# Bos taurus ZBTB20 – Zinc finger and BTB domain containing 20

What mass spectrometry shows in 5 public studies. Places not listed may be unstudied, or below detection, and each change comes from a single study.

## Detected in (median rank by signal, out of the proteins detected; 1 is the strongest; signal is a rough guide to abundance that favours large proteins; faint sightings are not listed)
• anterior pituitary — rank 1800 of 3800 (1 study)
• testis — rank 2800 of 4400 (1 study)
• arcuate nucleus — rank 2800 of 4300 (1 study)

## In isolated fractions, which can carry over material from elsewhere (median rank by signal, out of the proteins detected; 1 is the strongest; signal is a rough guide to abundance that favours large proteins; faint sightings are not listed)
• heart, mitochondria — rank 850 of 3500 (1 study)

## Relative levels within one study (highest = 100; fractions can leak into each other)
• endometrium decellularized extracellular matrix 100, ovarian cortex decellularized extracellular matrix 90, oviduct decellularized extracellular matrix 47, ovarian medulla decellularized extracellular matrix 43

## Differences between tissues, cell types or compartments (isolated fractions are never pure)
• endometrium vs oviduct [Bos taurus decellularized extracellular matrix]: 2.1-fold higher (n=10)